**Homo sapiens Sodium/nucleoside cotransporter 1 (SLC28A1)**

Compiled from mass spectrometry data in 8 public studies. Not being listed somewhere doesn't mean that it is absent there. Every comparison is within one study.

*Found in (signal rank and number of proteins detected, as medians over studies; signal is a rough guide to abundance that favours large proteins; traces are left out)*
kidney  #2500 of 5400 (2 studies, 2100 to 2900)
kidney tubulointerstitium  #3000 of 6800 (1 study)
kidney cortex  #3200 of 6200 (1 study)
hepatocytes  #3600 of 5200 (1 study)
jejunal enterocytes  #4100 of 6200 (1 study)

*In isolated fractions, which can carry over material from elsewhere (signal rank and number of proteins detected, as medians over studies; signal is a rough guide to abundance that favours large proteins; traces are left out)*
angular gyrus, sarkosyl-insoluble fraction  #1000 of 4000 (1 study)

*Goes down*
human induced pluripotent stem cells 201B7 vs human dermal fibroblasts HDF1388 in culture; iPSC 201B7 vs parental dermal fibroblasts: quantified only in Fibroblasts (n=3)